## Prdm10, PR domain zinc finger protein 10 in Mus musculus

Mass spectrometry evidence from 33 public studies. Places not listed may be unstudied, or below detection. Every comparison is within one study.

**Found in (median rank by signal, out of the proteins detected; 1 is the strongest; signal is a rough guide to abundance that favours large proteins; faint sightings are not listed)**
  E0771 cells — no. 2600 of 6000 (1 study)
  Th17 cells — no. 3300 of 6000 (1 study)
  liver — no. 3800 of 6800 (2 studies, 2300 to 5400)
  embryonic fibroblasts — no. 4500 of 8500 (2 studies, 3600 to 5400)
  IMG microglial cells — no. 4400 of 7800 (2 studies, 4400 to 4500)
  embryonic stem cells — no. 4000 of 6400 (3 studies, 3800 to 4400)
  CGR8 cells — no. 4000 of 6000 (1 study)
  retina — no. 4100 of 6100 (1 study)
  hepatoma cells — no. 4900 of 8600 (1 study)
  somites — no. 4700 of 7800 (1 study)
  γδT17 cells — no. 4200 of 6100 (1 study)
  posterior presomitic mesoderm — no. 4800 of 7800 (1 study)
  B cells — no. 4800 of 7500 (1 study)
  CD8 T cells — no. 4600 of 6800 (2 studies, 4500 to 4600)
  Th2 cells — no. 4700 of 7100 (1 study)
  spinal cord macrophages — no. 5400 of 8400 (1 study)
  microglia — no. 5100 of 7400 (1 study)
  colon — no. 5800 of 9400 (2 studies, 4700 to 6900)
  anterior presomitic mesoderm — no. 5200 of 7500 (1 study)
  blood progenitor cells — no. 5500 of 8300 (1 study)
  glomeruli — no. 6700 of 9700 (1 study)

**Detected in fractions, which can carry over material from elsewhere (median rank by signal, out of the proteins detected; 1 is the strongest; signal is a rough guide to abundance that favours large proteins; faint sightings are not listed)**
  bone marrow neutrophils, neutrophil extracellular traps (Mus musculus with SFTS virus) — no. 630 of 4200 (1 study)
  C2C12 cells, nucleus — no. 1600 of 5800 (1 study)

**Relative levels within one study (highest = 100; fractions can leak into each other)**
  fractions of neural stem cells: nucleus 100, whole 29, cytosol 20

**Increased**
  DSS colitis day 80 vs healthy [decellularized extracellular matrix of colon from mice]: 3-fold (n=5)

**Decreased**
  activated vs naive [primary B cells from mouse lymph nodes]: 1.7-fold (n=3)
  48 h vs 0 h [mouse embryonic stem cell-derived gastruloids]: quantified only in 0 h (n=3)
  IgE and IL-4 vs untreated [cultured primary mouse mast cells]: 2.5-fold (n=4)
  IL-4 and IL-33 vs untreated [cultured primary mouse mast cells]: 1.9-fold (n=4)
  IgE, IL-4 and IL-33 vs untreated [cultured primary mouse mast cells]: 2.8-fold (n=4)
  round spermatids vs late diplotene spermatocytes [sorted male germ cells from mouse testis]: 2.2-fold (n=3)

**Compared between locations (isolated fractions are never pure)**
  nucleus vs whole cell input [mouse neural stem cells]: 3.5-fold higher (n=4)
  nucleus vs cytosol [mouse neural stem cells]: 4.9-fold higher (n=4)

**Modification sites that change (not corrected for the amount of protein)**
  S418 phosphorylation (Q3UTQ7): ruxolitinib and EPO vs EPO alone, wild-type JAK2 [mouse Ba/F3 pro-B cells expressing JAK2]: 1.9-fold higher (n=4)